# gnb1 (Guanine nucleotide-binding protein G(I)/G(S)/G(T) subunit beta-1) in Danio rerio [Q6PH57]

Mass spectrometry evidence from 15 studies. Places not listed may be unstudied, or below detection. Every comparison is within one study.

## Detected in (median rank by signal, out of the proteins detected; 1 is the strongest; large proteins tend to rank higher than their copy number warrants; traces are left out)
  retina; no. 32 of 1300 (1 study)
  brain; no. 26 of 800 (1 study)
  telencephalon; no. 32 of 700 (1 study)
  tectum and habenula; no. 37 of 720 (1 study)
  medulla oblongata; no. 76 of 580 (1 study)
  larva; no. 160 of 1300 (3 studies, 74 to 220)
  heart atrium; no. 180 of 830 (1 study)
  embryo; no. 890 of 5700 (2 studies, 520 to 1300)
  testis; no. 450 of 1100 (1 study)
  sperm; no. 930 of 4700 (1 study)
  eye; no. 860 of 2700 (1 study)
  larval trunk; no. 3500 of 5700 (1 study)

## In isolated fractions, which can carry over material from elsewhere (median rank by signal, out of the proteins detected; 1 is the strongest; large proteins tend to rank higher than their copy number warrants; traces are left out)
  retina photoreceptors, outer segments; no. 10 of 1000 (1 study)
  brain, myelin; no. 39 of 480 (1 study)
  lens, nucleus; no. 220 of 1500 (1 study)
  lens, cortex; no. 420 of 1600 (1 study)

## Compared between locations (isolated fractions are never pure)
  lens nucleus vs lens cortex [lens of adult wild-type AB zebrafish]: 2.8-fold higher (n=3)